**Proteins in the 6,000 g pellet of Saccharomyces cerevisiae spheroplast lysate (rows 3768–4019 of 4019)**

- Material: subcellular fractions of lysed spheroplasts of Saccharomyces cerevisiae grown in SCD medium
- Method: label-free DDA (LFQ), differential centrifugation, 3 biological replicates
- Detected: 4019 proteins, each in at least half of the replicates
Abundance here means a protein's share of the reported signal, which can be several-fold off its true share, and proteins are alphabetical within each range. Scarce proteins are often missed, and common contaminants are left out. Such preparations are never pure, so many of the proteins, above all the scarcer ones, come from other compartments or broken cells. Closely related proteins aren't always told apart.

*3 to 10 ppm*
- AGC1, Mitochondrial aspartate-glutamate transporter AGC1	known location: mitochondrion
- AI1, Putative COX1/OXI3 intron 1 protein	known location: mitochondrion
- AIM22, Putative lipoate-protein ligase A
- AMN1, Antagonist of mitotic exit network protein 1	known location: cytoplasm and nucleus
- AMS1, Alpha-mannosidase	known location: vacuole
- APC1, Anaphase-promoting complex subunit 1	known location: nucleus and cytoplasm
- APC2, Anaphase-promoting complex subunit 2	known location: cytoplasm and nucleus
- APM2, Adaptin medium chain homolog APM2	known location: Golgi and early endosome membrane
- ARK1, Actin-regulating kinase 1	known location: cytoplasm and cytoskeleton
- ARO9, Aromatic amino acid aminotransferase 2	known location: cytoplasm
- ASH1, Transcriptional regulatory protein ASH1	known location: nucleus
- ATG9, Autophagy-related protein 9	known location: preautophagosomal structure membrane and cytoplasmic vesicle membrane
- AVO2, Target of rapamycin complex 2 subunit AVO2	known location: cell membrane and vacuole
- BCD1, Box C/D snoRNA protein 1	known location: nucleus
- BEM4, GTPase-GDP dissociation stimulator BEM4	known location: nucleus and cytoplasm
- BET4, Geranylgeranyl transferase type-2 subunit alpha
- BET5, Trafficking protein particle complex subunit BET5	known location: Golgi and endoplasmic reticulum
- BI2, Cytochrome b mRNA maturase bI2	known location: mitochondrion
- BNA5, Kynureninase	known location: cytoplasm and nucleus
- BOP3, Protein BOP3	known location: cytoplasm and nucleus
- BTS1, Geranylgeranyl pyrophosphate synthase BTS1	known location: cytoplasm
- CBT1, Cytochrome b termination protein 1	known location: mitochondrion
- CDC16, Anaphase-promoting complex subunit CDC16	known location: nucleus
- CDC34, Ubiquitin-conjugating enzyme E2-34 kDa	known location: cytoplasm and nucleus
- CDC8, Thymidylate kinase
- CHS6, Chitin biosynthesis protein CHS6	known location: Golgi
- CLF1, Pre-mRNA-splicing factor CLF1	known location: nucleus
- CTF8, Chromosome transmission fidelity protein 8	known location: nucleus
- CUL3, Cullin-3
- CWC24, Pre-mRNA-splicing factor CWC24	known location: nucleus
- DAD1, DASH complex subunit DAD1	known location: nucleus and cytoplasm
- DAD3, DASH complex subunit DAD3	known location: nucleus and cytoplasm
- DAM1, DASH complex subunit DAM1	known location: nucleus and cytoplasm
- DAS2, Putative uridine kinase DAS2	known location: cytoplasm and nucleus
- DCC1, Sister chromatid cohesion protein DCC1
- DCG1, Protein DCG1
- DIG2, Down-regulator of invasive growth 2	known location: nucleus
- DLT1, Defect at low temperature protein 1	known location: membrane
- DOG2/DOG1, 2-deoxyglucose-6-phosphate phosphatase 2
- DPB11, DNA replication regulator DPB11	known location: nucleus
- DSC2, DSC E3 ubiquitin ligase complex subunit 2	known location: membrane
- DUG3, Probable glutamine amidotransferase DUG3	known location: cytoplasm
- EAF1, Chromatin modification-related protein EAF1	known location: nucleus
- EAF6, Chromatin modification-related protein EAF6	known location: nucleus
- EAF7, Chromatin modification-related protein EAF7	known location: nucleus
- ECI1, 3,2-trans-enoyl-CoA isomerase	known location: peroxisome
- EFM2, Protein-lysine N-methyltransferase EFM2	known location: cytoplasm
- ELC1, Elongin-C	known location: cytoplasm and nucleus
- ENV11, Late endosome and vacuole interface protein 11	known location: nucleus
- FAA2, Long-chain-fatty-acid--CoA ligase 2	known location: cytoplasm and peroxisome
- FMP40, Protein adenylyltransferase SelO, mitochondrial	known location: mitochondrion
- FMT1, Methionyl-tRNA formyltransferase, mitochondrial	known location: mitochondrion and cytoplasm
- GAL80, Galactose/lactose metabolism regulatory protein GAL80
- GDS1, Protein GDS1
- GEP5, Genetic interactor of prohibitin 5, mitochondrial	known location: mitochondrion
- GID8, GID complex subunit 8	known location: nucleus and cytoplasm
- GIS3, Protein GIS3	known location: cytoplasm and nucleus
- GPM3, Phosphoglycerate mutase 3
- GRC3, Polynucleotide 5'-hydroxyl-kinase GRC3	known location: nucleus and nucleolus
- GRX8, Glutaredoxin-8	known location: cytoplasm
- GSH1, Glutamate--cysteine ligase
- GSY2, Glycogen [starch] synthase isoform 2	known location: cytoplasm and cytosol
- GUF1, Translation factor GUF1, mitochondrial	known location: mitochondrion
- GYP6, GTPase-activating protein GYP6	known location: cytoplasm
- HBN1, Putative nitroreductase HBN1	known location: cytoplasm and nucleus
- HCS1, DNA polymerase alpha-associated DNA helicase A	known location: cytoplasm and nucleus
- HMI1, ATP-dependent DNA helicase HMI1, mitochondrial	known location: mitochondrion
- HOS1, Histone deacetylase HOS1	known location: nucleus
- HSP31, Glutathione-independent glyoxalase HSP31	known location: cytoplasm and p-body
- IFH1, Protein IFH1	known location: nucleus
- INA22, Inner membrane assembly complex subunit 22	known location: mitochondrion
- INM1, Inositol monophosphatase 1	known location: cytoplasm and nucleus
- INP51, Phosphatidylinositol 4,5-bisphosphate 5-phosphatase INP51	known location: cytoplasm and cytoskeleton
- IRC25, Proteasome chaperone 3
- IRC6, Increased recombination centers protein 6
- ISA1, Iron-sulfur assembly protein 1	known location: mitochondrion
- IST3, U2 snRNP component IST3	known location: cytoplasm and nucleus
- KCS1, Inositol hexakisphosphate kinase 1	known location: cytoplasm
- KIP2, Kinesin-like protein KIP2	known location: cytoplasm and cytoskeleton
- LAS1, Protein LAS1	known location: nucleus and mitochondrion
- LGE1, Transcriptional regulatory protein LGE1	known location: nucleus
- LRE1, Laminarase-resistance protein LRE1
- MAC1, Metal-binding activator 1	known location: nucleus
- MDM34, Mitochondrial distribution and morphology protein 34	known location: mitochondrion
- MET10, Sulfite reductase [NADPH] flavoprotein component
- MFG1, Morphogenetic regulator of filamentous growth protein 1	known location: nucleus
- MGS1, DNA-dependent ATPase MGS1	known location: nucleus
- MIH1, M-phase inducer phosphatase
- MIM2, Mitochondrial import protein 2	known location: mitochondrion
- MKK2, MAP kinase kinase MKK2/SSP33
- MKS1, Negative regulator of RAS-cAMP pathway	known location: nucleus
- MLF3, Protein MLF3	known location: cytoplasm
- MPP6, M-phase phosphoprotein 6 homolog	known location: nucleus
- MRE11, Double-strand break repair protein MRE11	known location: nucleus and chromosome
- MRX4, MIOREX complex component 4	known location: mitochondrion
- MRX8, MIOREX complex component 8	known location: mitochondrion
- MRX9, MIOREX complex component 9	known location: mitochondrion
- MSB2, Signaling mucin MSB2	known location: cell membrane
- MSH3, DNA mismatch repair protein MSH3	known location: nucleus
- MSL1, U2 small nuclear ribonucleoprotein B''	known location: nucleus
- MSN2, Zinc finger protein MSN2	known location: cytoplasm and nucleus
- MSS2, Protein MSS2, mitochondrial	known location: mitochondrion
- MTG1, Mitochondrial GTPase 1	known location: mitochondrion
- MTG2, GTPase MTG2, mitochondrial	known location: mitochondrion
- MTM1, Mitochondrial carrier protein MTM1	known location: mitochondrion
- NAF1, H/ACA ribonucleoprotein complex non-core subunit NAF1	known location: nucleus
- NAR1, Cytosolic Fe-S cluster assembly factor NAR1	known location: cytoplasm and nucleus
- NBP35, Cytosolic Fe-S cluster assembly factor NBP35	known location: cytoplasm and nucleus
- NGL2, RNA exonuclease NGL2	known location: cytoplasm and nucleus
- NIT2, Deaminated glutathione amidase	known location: cytoplasm and mitochondrion
- NMD2, Nonsense-mediated mRNA decay protein 2	known location: cytoplasm
- NNF1, Kinetochore-associated protein NNF1	known location: nucleus and chromosome
- NTA1, Protein N-terminal amidase
- NTC20, Pre-mRNA-splicing factor NTC20	known location: nucleus
- OAF1, Oleate-activated transcription factor 1	known location: nucleus
- OGG1, N-glycosylase/DNA lyase	known location: nucleus
- OKP1, Inner kinetochore subunit OKP1	known location: nucleus and chromosome
- PAH1, Phosphatidic acid phosphohydrolase 1	known location: cytoplasm and nucleus
- PDE1, 3',5'-cyclic-nucleotide phosphodiesterase 1
- PDH1, Probable 2-methylcitrate dehydratase
- PEP7, Vacuolar segregation protein PEP7	known location: vacuole
- PET309, Mitochondrial COX1 translation regulator PET309	known location: mitochondrion
- PEX6, Peroxisomal ATPase PEX6	known location: cytoplasm and cytosol
- PEX7, Peroxisomal targeting signal 2 receptor	known location: cytoplasm and cytosol
- PFK26, 6-phosphofructo-2-kinase 1
- PHD1, Putative transcription factor PHD1	known location: nucleus
- PIB1, E3 ubiquitin-protein ligase PIB1	known location: endosome membrane and vacuole
- PKP1, [Pyruvate dehydrogenase (acetyl-transferring)] kinase 1, mitochondrial	known location: mitochondrion
- PKP2, [Pyruvate dehydrogenase (acetyl-transferring)] kinase 2, mitochondrial	known location: mitochondrion
- PLB3, Lysophospholipase 3	known location: cell membrane
- PLP1, Phosducin-like protein 1	known location: cytoplasm
- PMD1, Negative regulator of sporulation PMD1	known location: cytoplasm
- POP1, Ribonucleases P/MRP protein subunit POP1	known location: cytoplasm and nucleus
- PPM2, tRNA wybutosine-synthesizing protein 4	known location: cytoplasm and mitochondrion
- PPS1, Dual specificity protein phosphatase PPS1
- PRP16, Pre-mRNA-splicing factor ATP-dependent RNA helicase PRP16	known location: nucleus
- PRP28, Pre-mRNA-splicing ATP-dependent RNA helicase PRP28	known location: cytoplasm and nucleus
- PSF1, DNA replication complex GINS protein PSF1	known location: nucleus
- PSF2, DNA replication complex GINS protein PSF2	known location: nucleus
- PSH1, RING finger protein PSH1	known location: nucleus
- PSY4, Serine/threonine-protein phosphatase 4 regulatory subunit 2	known location: nucleus
- PUS6, tRNA pseudouridine(31) synthase	known location: cytoplasm and mitochondrion
- PUS9, tRNA pseudouridine(32) synthase, mitochondrial	known location: mitochondrion
- RAD33, DNA repair protein RAD33	known location: nucleus
- RAD5, DNA repair protein RAD5	known location: cytoplasm and nucleus
- RAM2, Protein farnesyltransferase/geranylgeranyltransferase type-1 subunit alpha	known location: cytoplasm
- RBK1, Ribokinase	known location: cytoplasm and nucleus
- RGL1, RHO1 GEF localizing protein 1
- RMI1, RecQ-mediated genome instability protein 1	known location: cytoplasm and nucleus
- RNH201, Ribonuclease H2 subunit A	known location: cytoplasm and nucleus
- RRD2, Serine/threonine-protein phosphatase 2A activator 2	known location: cytoplasm
- RRG7, Required for respiratory growth protein 7, mitochondrial	known location: mitochondrion
- SAD1, Pre-mRNA-splicing factor SAD1	known location: nucleus
- SAE2, DNA endonuclease SAE2	known location: cytoplasm and nucleus
- SAP155, SIT4-associating protein SAP155	known location: cytoplasm
- SBE2, Protein SBE2	known location: Golgi
- SDC1, COMPASS component SDC1	known location: nucleus
- SIR1, Regulatory protein SIR1	known location: nucleus and chromosome
- SIW14, Inositol diphosphatase SIW14	known location: cytoplasm
- SLM3, Mitochondrial tRNA-specific 2-thiouridylase 1	known location: mitochondrion
- SLO1, SCOCO-like protein 1
- SNT309, Pre-mRNA-splicing factor SNT309	known location: nucleus
- SNU23, 23 kDa U4/U6.U5 small nuclear ribonucleoprotein component	known location: nucleus
- SPC19, DASH complex subunit SPC19	known location: nucleus and cytoplasm
- SRB8, Mediator of RNA polymerase II transcription subunit 12	known location: nucleus
- SSE2, Heat shock protein homolog SSE2
- SSN8, RNA polymerase II holoenzyme cyclin-like subunit	known location: nucleus
- SSY5, SPS-sensor serine protease component SSY5	known location: cell membrane
- STP1, Transcription factor STP1	known location: cell membrane and nucleus
- SUC2, Invertase 2	known location: cytoplasm and secreted
- SUV3, ATP-dependent RNA helicase SUV3, mitochondrial	known location: mitochondrion
- SWC7, SWR1-complex protein 7	known location: nucleus
- SWD1, COMPASS component SWD1	known location: nucleus and chromosome
- SWI5, Transcriptional factor SWI5	known location: nucleus and cytoplasm
- SYF1, Pre-mRNA-splicing factor SYF1	known location: nucleus
- SYF2, Pre-mRNA-splicing factor SYF2	known location: nucleus
- SYT1, Arf guanine nucleotide exchange factor SYT1	known location: cytoplasm
- TAD3, tRNA-specific adenosine deaminase subunit TAD3	known location: cytoplasm and nucleus
- TAE1, Alpha N-terminal protein methyltransferase 1	known location: cytoplasm
- TCM62, Mitochondrial chaperone TCM62	known location: mitochondrion
- TEL1, Serine/threonine-protein kinase TEL1	known location: nucleus and chromosome
- TEL2, Telomere length regulation protein TEL2	known location: nucleus and chromosome
- TMA17, Translation machinery-associated protein 17	known location: cytoplasm and nucleus
- TMS1, Membrane protein TMS1	known location: membrane
- TRF5, Poly(A) RNA polymerase protein 1	known location: nucleus and nucleolus
- TRR2, Thioredoxin reductase 2, mitochondrial	known location: mitochondrion
- TYW3, tRNA wybutosine-synthesizing protein 3
- UBA2, Ubiquitin-activating enzyme E1-like	known location: nucleus
- UBP12, Ubiquitin carboxyl-terminal hydrolase 12
- UBP9, Ubiquitin carboxyl-terminal hydrolase 9
- URK1, Uridine kinase	known location: cytoplasm and nucleus
- VFA1, VPS4-associated protein 1	known location: cytoplasm and endosome
- VMS1, tRNA endonuclease VMS1	known location: cytoplasm and mitochondrion
- VPS9, Vacuolar protein sorting-associated protein 9	known location: cytoplasm
- VTA1, Vacuolar protein sorting-associated protein VTA1	known location: cytoplasm and endosome membrane
- WSC2, Cell wall integrity and stress response component 2	known location: cell membrane
- YAE1, Protein YAE1	known location: cytoplasm and nucleus
- YAP3, AP-1-like transcription factor YAP3	known location: cytoplasm and nucleus
- YBL055C, Deoxyribonuclease Tat-D	known location: cytoplasm
- YBP2, YAP1-binding protein 2	known location: cytoplasm
- YBR053C, Uncharacterized protein YBR053C
- YBR138C, Uncharacterized protein YBR138C	known location: cytoplasm
- YER152C, Uncharacterized protein YER152C
- YGK1, 5'-deoxynucleotidase YGK1
- YGL039W, Putative uncharacterized oxidoreductase YGL039W
- YGR111W, Uncharacterized protein YGR111W
- YHC3, Protein BTN1	known location: vacuole
- YHL018W, Putative pterin-4-alpha-carbinolamine dehydratase
- YJR112W-A, Uncharacterized protein YJR112W-A	known location: membrane
- YJR142W, Uncharacterized protein YJR142W
- YLR283W, Uncharacterized protein YLR283W, mitochondrial	known location: mitochondrion
- YML079W, Uncharacterized protein YML079W
- YML096W, Asparagine synthetase domain-containing protein YML096W	known location: cytoplasm
- YNG2, Chromatin modification-related protein YNG2	known location: nucleus
- YNL040W, Putative alanyl-tRNA editing protein alaX
- YOR022C, Probable phospholipase YOR022C, mitochondrial	known location: mitochondrion
- YOR389W, Uncharacterized protein YOR389W	known location: secreted
- YPL067C, Uncharacterized protein YPL067C	known location: cytoplasm
- YRB30, Ran-specific GTPase-activating protein 30	known location: cytoplasm and nucleus
- ZNG1, Zinc-regulated GTPase metalloprotein activator 1
- ZRG8, Zinc-regulated protein 8	known location: cytoplasm and bud

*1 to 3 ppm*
- AI2, Putative COX1/OXI3 intron 2 protein	known location: mitochondrion
- ARO10, Transaminated amino acid decarboxylase	known location: cytoplasm
- CCE1, Cruciform cutting endonuclease 1, mitochondrial	known location: mitochondrion
- DUO1, DASH complex subunit DUO1	known location: nucleus and cytoplasm
- ERT1, Transcription activator of gluconeogenesis ERT1	known location: cytoplasm and nucleus
- EXO5, Exonuclease V, mitochondrial	known location: mitochondrion
- IRC19, Increased recombination centers protein 19
- ISN1, IMP-specific 5'-nucleotidase 1
- MAD1, Spindle assembly checkpoint component MAD1	known location: nucleus
- MHO1, MEMO1 family protein MHO1	known location: cytoplasm and nucleus
- MIP1, DNA polymerase gamma	known location: mitochondrion
- MMR1, Mitochondrial MYO2 receptor-related protein 1	known location: bud tip and bud neck
- MNE1, Protein MNE1
- MNN4, Mannosyltransferase regulator 4	known location: Golgi
- PHO81, Phosphate system positive regulatory protein PHO81	known location: cytoplasm and nucleus
- PSY2, Serine/threonine-protein phosphatase 4 regulatory subunit 3	known location: nucleus
- RAV2, Regulator of V-ATPase in vacuolar membrane protein 2	known location: cytoplasm and early endosome membrane
- RKM1, Ribosomal lysine N-methyltransferase 1	known location: cytoplasm and nucleus
- RRG1, Required for respiratory growth protein 1, mitochondrial	known location: mitochondrion
- SDT1, Suppressor of disruption of TFIIS
- SHE4, SWI5-dependent HO expression protein 4	known location: cytoplasm
- SHE9, Sensitive to high expression protein 9, mitochondrial	known location: mitochondrion
- SHQ1, Protein SHQ1	known location: nucleus
- TMT1, Trans-aconitate 3-methyltransferase	known location: cytoplasm
- TRM12, tRNA wybutosine-synthesizing protein 2	known location: cytoplasm
- UBX5, UBX domain-containing protein 5	known location: nucleus and cytoplasm
- YDR306C, F-box protein YDR306C
- YFR016C, Uncharacterized protein YFR016C
- YML082W, Putative cystathionine gamma-synthase YML082W
- YOR238W, Uncharacterized protein YOR238W	known location: cytoplasm

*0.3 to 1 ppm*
- ALD2, Aldehyde dehydrogenase [NAD(P)+] 1	known location: cytoplasm